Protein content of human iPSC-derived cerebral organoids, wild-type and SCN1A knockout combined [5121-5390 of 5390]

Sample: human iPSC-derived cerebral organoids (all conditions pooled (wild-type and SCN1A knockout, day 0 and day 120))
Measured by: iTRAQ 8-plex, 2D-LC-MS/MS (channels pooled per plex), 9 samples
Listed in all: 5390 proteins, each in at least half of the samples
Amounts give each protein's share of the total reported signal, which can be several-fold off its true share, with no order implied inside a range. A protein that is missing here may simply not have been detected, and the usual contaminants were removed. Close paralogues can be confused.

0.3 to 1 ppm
ACSF3 (Malonate--CoA ligase ACSF3, mitochondrial) [Q4G176]; ACSL5 (Long-chain-fatty-acid--CoA ligase 5) [Q9ULC5]; ADGRL1 (Adhesion G protein-coupled receptor L1) [O94910]; AKT2 (RAC-beta serine/threonine-protein kinase) [P31751]; ALG12 (Dol-P-Man:Man(7)GlcNAc(2)-PP-Dol alpha-1,6-mannosyltransferase) [Q9BV10]; ANAPC5 (Anaphase-promoting complex subunit 5) [Q9UJX4]; ANKLE2 (Ankyrin repeat and LEM domain-containing protein 2) [Q86XL3]; APOOL (MICOS complex subunit MIC27) [Q6UXV4]; ARB2A (Cotranscriptional regulator ARB2A) [Q8WUF8]; ARFGAP3 (ADP-ribosylation factor GTPase-activating protein 3) [Q9NP61]; ARFRP1 (ADP-ribosylation factor-related protein 1) [Q13795]; ARHGAP8 (Rho GTPase-activating protein 8) [P85298]; ARHGEF40 (Rho guanine nucleotide exchange factor 40) [Q8TER5]; ARMC9 (LisH domain-containing protein ARMC9) [Q7Z3E5]; ATAD2B (ATPase family AAA domain-containing protein 2B) [Q9ULI0]; ATG2B (Autophagy-related protein 2 homolog B) [Q96BY7]; ATP13A2 (Polyamine-transporting ATPase 13A2) [Q9NQ11]; ATP8A2 (Phospholipid-transporting ATPase IB) [Q9NTI2]; AVEN (Cell death regulator Aven) [Q9NQS1]; B3GALT6 (Beta-1,3-galactosyltransferase 6) [Q96L58]; B4GALT5 (Beta-1,4-galactosyltransferase 5) [O43286]; BRAT1 (Integrator complex assembly factor BRAT1) [Q6PJG6]; BRD1 (Bromodomain-containing protein 1) [O95696]; BTN2A1/BTN2A2 (Butyrophilin subfamily 2 member A1) [Q7KYR7]; C6orf89 (Bombesin receptor-activated protein C6orf89) [Q6UWU4]; CACNB3 (Voltage-dependent L-type calcium channel subunit beta-3) [P54284]; CC2D1B (Coiled-coil and C2 domain-containing protein 1B) [Q5T0F9]; CCN1 (CCN family member 1) [O00622].
CELF3 (CUGBP Elav-like family member 3) [Q5SZQ8]; CELF4/CELF5 (CUGBP Elav-like family member 4) [Q9BZC1]; CEP170B (Centrosomal protein of 170 kDa protein B) [Q9Y4F5]; CES1 (Liver carboxylesterase 1) [P23141]; CHD2 (Chromodomain-helicase-DNA-binding protein 2) [O14647]; CHTF18 (Chromosome transmission fidelity protein 18 homolog) [Q8WVB6]; CNKSR2 (Connector enhancer of kinase suppressor of ras 2) [Q8WXI2]; CNNM2 (Metal transporter CNNM2) [Q9H8M5]; CNOT4 (CCR4-NOT transcription complex subunit 4) [O95628]; CNTNAP1 (Contactin-associated protein 1) [P78357]; COQ3 (Ubiquinone biosynthesis O-methyltransferase, mitochondrial) [Q9NZJ6]; COX11 (Cytochrome c oxidase assembly protein COX11, mitochondrial) [Q9Y6N1]; CSNK1D (Casein kinase I isoform delta) [P48730]; CTNNBIP1 (Beta-catenin-interacting protein 1) [Q9NSA3]; CUSTOS (Protein CUSTOS) [Q96C57]; CXorf38 (Uncharacterized protein CXorf38) [Q8TB03]; DAPK3 (Death-associated protein kinase 3) [O43293]; DCAF11 (DDB1- and CUL4-associated factor 11) [Q8TEB1]; DDB2 (DNA damage-binding protein 2) [Q92466]; DDX12P/DDX11L8/DDX11 (Putative ATP-dependent DNA helicase DDX12) [Q92771]; DDX55 (ATP-dependent RNA helicase DDX55) [Q8NHQ9]; DECR2 (Peroxisomal 2,4-dienoyl-CoA reductase [(3E)-enoyl-CoA-producing]) [Q9NUI1]; DES (Desmin) [P17661]; DGKA (Diacylglycerol kinase alpha) [P23743]; DIPK2A (Divergent protein kinase domain 2A) [Q8NDZ4]; DMTN (Dematin) [Q08495]; DNAJB4 (DnaJ homolog subfamily B member 4) [Q9UDY4]; DNAJC16 (DnaJ homolog subfamily C member 16) [Q9Y2G8].
DNAJC21 (DnaJ homolog subfamily C member 21) [Q5F1R6]; DOCK6 (Dedicator of cytokinesis protein 6) [Q96HP0]; DOP1B (Protein DOP1B) [Q9Y3R5]; DPAGT1 (UDP-N-acetylglucosamine--dolichyl-phosphate N-acetylglucosaminephosphotransferase) [Q9H3H5]; DPCD (Protein DPCD) [Q9BVM2]; DPH6 (Diphthine--ammonia ligase) [Q7L8W6]; DPP10 (Inactive dipeptidyl peptidase 10) [Q8N608]; DVL2 (Segment polarity protein dishevelled homolog DVL-2) [O14641]; DYRK1A (Dual specificity tyrosine-phosphorylation-regulated kinase 1A) [Q13627]; DYSF (Dysferlin) [O75923]; EGLN1 (Egl nine homolog 1) [Q9GZT9]; EHD2 (EH domain-containing protein 2) [Q9NZN4]; ENPP4 (Bis(5'-adenosyl)-triphosphatase ENPP4) [Q9Y6X5]; EP400 (E1A-binding protein p400) [Q96L91]; EPS8L2 (Epidermal growth factor receptor kinase substrate 8-like protein 2) [Q9H6S3]; EXOC6 (Exocyst complex component 6) [Q8TAG9]; EXTL3 (Exostosin-like 3) [O43909]; FAM117B (Protein FAM117B) [Q6P1L5]; FAM234A (Protein FAM234A) [Q9H0X4]; FBLN1 (Fibulin-1) [B1AHL2]; FBXW9 (F-box/WD repeat-containing protein 9) [Q5XUX1]; FER (Tyrosine-protein kinase Fer) [P16591]; FERRY3 (Ferry endosomal RAB5 effector complex subunit 3) [Q9NQ89]; FRAS1 (Extracellular matrix organizing protein FRAS1) [Q86XX4]; FREM2 (FRAS1-related extracellular matrix protein 2) [Q5SZK8]; FRYL (Protein furry homolog-like) [O94915]; GDAP2 (Ganglioside-induced differentiation-associated protein 2) [Q9NXN4]; GDPGP1 (GDP-D-glucose phosphorylase 1) [Q6ZNW5].
GGA2 (ADP-ribosylation factor-binding protein GGA2) [Q9UJY4]; GIT2 (ARF GTPase-activating protein GIT2) [Q14161]; GLS2 (Glutaminase liver isoform, mitochondrial) [Q9UI32]; GRM5 (Metabotropic glutamate receptor 5) [P41594]; GRPEL2 (GrpE protein homolog 2, mitochondrial) [Q8TAA5]; GSTCD (Glutathione S-transferase C-terminal domain-containing protein) [Q8NEC7]; GTF2H1 (General transcription factor IIH subunit 1) [P32780]; GUF1 (Translation factor GUF1, mitochondrial) [Q8N442]; H6PD (GDH/6PGL endoplasmic bifunctional protein) [O95479]; HAUS5 (HAUS augmin-like complex subunit 5) [O94927]; HAUS8 (HAUS augmin-like complex subunit 8) [Q9BT25]; HDDC3 (Guanosine-3',5'-bis(diphosphate) 3'-pyrophosphohydrolase MESH1) [Q8N4P3]; HEATR5B (HEAT repeat-containing protein 5B) [Q9P2D3]; HECTD3 (E3 ubiquitin-protein ligase HECTD3) [Q5T447]; HERC5 (E3 ISG15--protein ligase HERC5) [Q9UII4]; HGD (Homogentisate 1,2-dioxygenase) [Q93099]; HMCES (Abasic site processing protein HMCES) [Q96FZ2]; HMMR (Hyaluronan mediated motility receptor) [O75330]; HSD17B8 ((3R)-3-hydroxyacyl-CoA dehydrogenase) [Q92506]; ICMT (Protein-S-isoprenylcysteine O-methyltransferase) [O60725]; IFT140 (Intraflagellar transport protein 140 homolog) [Q96RY7]; IL1RAPL1 (Interleukin-1 receptor accessory protein-like 1) [Q9NZN1]; INCENP (Inner centromere protein) [Q9NQS7]; INPPL1 (Phosphatidylinositol 3,4,5-trisphosphate 5-phosphatase 2) [O15357]; IRS2 (Insulin receptor substrate 2) [Q9Y4H2]; ITCH (E3 ubiquitin-protein ligase Itchy homolog) [Q96J02]; ITPRIP (Inositol 1,4,5-trisphosphate receptor-interacting protein) [Q8IWB1]; KALRN (Kalirin) [O60229].
KBTBD6 (Kelch repeat and BTB domain-containing protein 6) [Q86V97]; KCTD21 (BTB/POZ domain-containing protein KCTD21) [Q4G0X4]; KDELR2 (ER lumen protein-retaining receptor 2) [P33947]; KDM2B (Lysine-specific demethylase 2B) [Q8NHM5]; KMT2D (Histone-lysine N-methyltransferase 2D) [O14686]; KNSTRN (Small kinetochore-associated protein) [Q9Y448]; KNTC1 (Kinetochore-associated protein 1) [P50748]; KSR1 (Kinase suppressor of Ras 1) [Q8IVT5]; LARP1B (La-related protein 1B) [Q659C4]; LIMK2 (LIM domain kinase 2) [P53671]; LNPEP (Leucyl-cystinyl aminopeptidase) [Q9UIQ6]; LONP2 (Lon protease homolog 2, peroxisomal) [Q86WA8]; LPCAT2 (Lysophosphatidylcholine acyltransferase 2) [Q7L5N7]; LPIN2 (Phosphatidate phosphatase LPIN2) [Q92539]; LRIG1 (Leucine-rich repeats and immunoglobulin-like domains protein 1) [Q96JA1]; LRP4 (Low-density lipoprotein receptor-related protein 4) [O75096]; LRRC1 (Leucine-rich repeat-containing protein 1) [Q9BTT6]; MAP3K4 (Mitogen-activated protein kinase kinase kinase 4) [Q9Y6R4]; MAPK7 (Mitogen-activated protein kinase 7) [Q13164]; MARK4 (MAP/microtubule affinity-regulating kinase 4) [Q96L34]; MCF2L (Guanine nucleotide exchange factor DBS) [O15068]; MED25 (Mediator of RNA polymerase II transcription subunit 25) [Q71SY5]; MEN1 (Menin) [O00255]; MINDY3 (Ubiquitin carboxyl-terminal hydrolase MINDY-3) [Q9H8M7]; MIS18BP1 (Mis18-binding protein 1) [Q6P0N0]; MMAA (Methylmalonic aciduria type A protein, mitochondrial) [Q8IVH4]; MPHOSPH8 (M-phase phosphoprotein 8) [Q99549]; MPP1 (55 kDa erythrocyte membrane protein) [Q00013].
MROH1 (Maestro heat-like repeat-containing protein family member 1) [Q8NDA8]; MT-ND2 (NADH-ubiquinone oxidoreductase chain 2) [P03891]; MTCL1 (Microtubule cross-linking factor 1) [Q9Y4B5]; MTIF2 (Translation initiation factor IF-2, mitochondrial) [P46199]; MTRF1 (Peptide chain release factor 1, mitochondrial) [O75570]; N4BP1 (NEDD4-binding protein 1) [O75113]; NBN (Nibrin) [O60934]; NCAPH2 (Condensin-2 complex subunit H2) [Q6IBW4]; NCBP2AS2 (Protein NCBP2AS2) [Q69YL0]; NGEF (Ephexin-1) [Q8N5V2]; NLGN2 (Neuroligin-2) [Q8NFZ4]; NMRAL1 (NmrA-like family domain-containing protein 1) [Q9HBL8]; NSMCE4A (Non-structural maintenance of chromosomes element 4 homolog A) [Q9NXX6]; NUDT12 (NAD-capped RNA hydrolase NUDT12) [Q9BQG2]; OTUD7B (OTU domain-containing protein 7B) [Q6GQQ9]; P3H4 (Endoplasmic reticulum protein SC65) [Q92791]; PAN2 (PAN2-PAN3 deadenylation complex catalytic subunit PAN2) [Q504Q3]; PARL (Presenilin-associated rhomboid-like protein, mitochondrial) [Q9H300]; PARP2 (Poly [ADP-ribose] polymerase 2) [Q9UGN5]; PBLD (Phenazine biosynthesis-like domain-containing protein) [P30039]; PBX1 (Pre-B-cell leukemia transcription factor 1) [P40424]; PDE4D (3',5'-cyclic-AMP phosphodiesterase 4D) [Q08499]; PDSS2 (All trans-polyprenyl-diphosphate synthase PDSS2) [Q86YH6]; PGPEP1 (Pyroglutamyl-peptidase 1) [Q9NXJ5]; PHACTR4 (Phosphatase and actin regulator 4) [Q8IZ21]; PHF10 (PHD finger protein 10) [Q8WUB8]; PHYHIP (Phytanoyl-CoA hydroxylase-interacting protein) [Q92561]; PIAS4 (E3 SUMO-protein ligase PIAS4) [Q8N2W9].
PIK3CA (Phosphatidylinositol 4,5-bisphosphate 3-kinase catalytic subunit alpha isoform) [P42336]; PIP4P2 (Type 2 phosphatidylinositol 4,5-bisphosphate 4-phosphatase) [Q8N4L2]; PLEKHA7 (Pleckstrin homology domain-containing family A member 7) [Q6IQ23]; PLXNA3 (Plexin-A3) [P51805]; POLE2 (DNA polymerase epsilon subunit 2) [P56282]; POLR3C (DNA-directed RNA polymerase III subunit RPC3) [Q9BUI4]; POMK (Protein O-mannose kinase) [Q9H5K3]; PPL (Periplakin) [O60437]; PRDM14 (PR domain zinc finger protein 14) [Q9GZV8]; PREX1 (Phosphatidylinositol 3,4,5-trisphosphate-dependent Rac exchanger 1 protein) [Q8TCU6]; PRKAA2 (5'-AMP-activated protein kinase catalytic subunit alpha-2) [P54646]; PRUNE2 (Protein prune homolog 2) [Q8WUY3]; PTPN13 (Tyrosine-protein phosphatase non-receptor type 13) [Q12923]; PTPRK (Receptor-type tyrosine-protein phosphatase kappa) [Q15262]; PTPRO (Receptor-type tyrosine-protein phosphatase O) [Q16827]; PXMP2 (Peroxisomal membrane protein 2) [Q9NR77]; RAP1GAP2 (Rap1 GTPase-activating protein 2) [Q684P5]; RASA4/RASA4B (Ras GTPase-activating protein 4) [O43374]; RFX3 (Transcription factor RFX3) [P48380]; RGPD3 (RanBP2-like and GRIP domain-containing protein 3) [A6NKT7]; RGS7 (Regulator of G-protein signaling 7) [P49802]; RIC8B (Chaperone Ric-8B) [Q9NVN3]; RICTOR (Rapamycin-insensitive companion of mTOR) [Q6R327]; RIMS1 (Regulating synaptic membrane exocytosis protein 1) [Q86UR5]; RIOK3 (Serine/threonine-protein kinase RIO3) [O14730]; RPTOR (Regulatory-associated protein of mTOR) [Q8N122]; RSPRY1 (RING finger and SPRY domain-containing protein 1) [Q96DX4]; SALL3 (Sal-like protein 3) [Q9BXA9].
SCOC (Short coiled-coil protein) [Q9UIL1]; SDHAF2 (Succinate dehydrogenase assembly factor 2, mitochondrial) [Q9NX18]; SEMA3B (Semaphorin-3B) [Q13214]; SETMAR (Histone-lysine N-methyltransferase SETMAR) [Q53H47]; SGF29 (SAGA-associated factor 29) [Q96ES7]; SGIP1 (SH3-containing GRB2-like protein 3-interacting protein 1) [Q9BQI5]; SIGIRR (Single Ig IL-1-related receptor) [Q6IA17]; SKA1 (SKA complex subunit 1) [Q96BD8]; SLC23A2 (Solute carrier family 23 member 2) [Q9UGH3]; SLC30A7 (Zinc transporter 7) [Q8NEW0]; SLC41A3 (Solute carrier family 41 member 3) [Q96GZ6]; SLC43A2 (Large neutral amino acids transporter small subunit 4) [Q8N370]; SLC4A4 (Electrogenic sodium bicarbonate cotransporter 1) [Q9Y6R1]; SLMAP (Sarcolemmal membrane-associated protein) [Q14BN4]; SMG9 (Nonsense-mediated mRNA decay factor SMG9) [Q9H0W8]; SNAP47 (Synaptosomal-associated protein 47) [Q5SQN1]; SNX33 (Sorting nexin-33) [Q8WV41]; SPIRE1 (Protein spire homolog 1) [Q08AE8]; SRFBP1 (Serum response factor-binding protein 1) [Q8NEF9]; STON2 (Stonin-2) [Q8WXE9]; SUFU (Suppressor of fused homolog) [Q9UMX1]; SYNRG (Synergin gamma) [Q9UMZ2]; TAF4 (Transcription initiation factor TFIID subunit 4) [O00268]; TAF9/TAF9B (Transcription initiation factor TFIID subunit 9) [Q16594]; TARS3 (Threonine--tRNA ligase 2, cytoplasmic) [A2RTX5]; TASOR (Protein TASOR) [Q9UK61]; TBC1D23 (TBC1 domain family member 23) [Q9NUY8]; TBC1D7 (TBC1 domain family member 7) [Q9P0N9].
TCP11L1 (T-complex protein 11-like protein 1) [Q9NUJ3]; TECPR1 (Tectonin beta-propeller repeat-containing protein 1) [Q7Z6L1]; THAP11 (THAP domain-containing protein 11) [Q96EK4]; THBS1 (Thrombospondin-1) [P07996]; TJP3 (Tight junction protein ZO-3) [O95049]; TLCD1 (TLC domain-containing protein 1) [Q96CP7]; TONSL (Tonsoku-like protein) [Q96HA7]; TOR2A (Torsin-2A) [Q5JU69]; TRABD (TraB domain-containing protein) [Q9H4I3]; TRAPPC12 (Trafficking protein particle complex subunit 12) [Q8WVT3]; TRAPPC13 (Trafficking protein particle complex subunit 13) [A5PLN9]; TRMT2A (tRNA (uracil-5-)-methyltransferase homolog A) [Q8IZ69]; TTC7B (Tetratricopeptide repeat protein 7B) [Q86TV6]; TTF2 (Transcription termination factor 2) [Q9UNY4]; TTI2 (TELO2-interacting protein 2) [Q6NXR4]; TUT1 (Speckle targeted PIP5K1A-regulated poly(A) polymerase) [Q9H6E5]; TYW3 (tRNA wybutosine-synthesizing protein 3 homolog) [Q6IPR3]; UEVLD (Ubiquitin-conjugating enzyme E2 variant 3) [Q8IX04]; UHRF2 (E3 ubiquitin-protein ligase UHRF2) [Q96PU4]; USP34 (Ubiquitin carboxyl-terminal hydrolase 34) [Q70CQ2]; VPS36 (Vacuolar protein-sorting-associated protein 36) [Q86VN1]; WDR54 (WD repeat-containing protein 54) [Q9H977]; WDR81 (WD repeat-containing protein 81) [Q562E7]; WDR91 (WD repeat-containing protein 91) [A4D1P6]; WWP2 (NEDD4-like E3 ubiquitin-protein ligase WWP2) [O00308]; ZFYVE21 (Zinc finger FYVE domain-containing protein 21) [Q9BQ24]; ZGPAT (Zinc finger CCCH-type with G patch domain-containing protein) [Q8N5A5]; ZMIZ1 (Zinc finger MIZ domain-containing protein 1) [Q9ULJ6].
ZNF280C (Zinc finger protein 280C) [Q8ND82]; ZNF318 (Zinc finger protein 318) [Q5VUA4]; ZNHIT3 (Zinc finger HIT domain-containing protein 3) [Q15649]; ZNRF2 (E3 ubiquitin-protein ligase ZNRF2) [Q8NHG8]; ZWILCH (Protein zwilch homolog) [Q9H900].

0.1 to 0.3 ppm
ARSK (Arylsulfatase K) [Q6UWY0]; CADPS2 (Calcium dependent secretion activator 2) [H7BYR4]; CLSTN3 (Calsyntenin-3) [Q9BQT9]; CTIF (CBP80/20-dependent translation initiation factor) [O43310]; DCUN1D3 (DCN1-like protein 3) [Q8IWE4]; DOCK4 (Dedicator of cytokinesis protein 4) [Q8N1I0]; ERCC4 (DNA repair endonuclease XPF) [Q92889]; GPA33 (Cell surface A33 antigen) [Q99795]; ITGA2 (Integrin alpha-2) [P17301]; MON1B (Vacuolar fusion protein MON1 homolog B) [Q7L1V2]; MTMR14 (Phosphatidylinositol-3,5-bisphosphate 3-phosphatase MTMR14) [Q8NCE2]; TGFB2 (Transforming growth factor beta-2 proprotein) [P61812]; TWNK (Twinkle mtDNA helicase) [Q96RR1].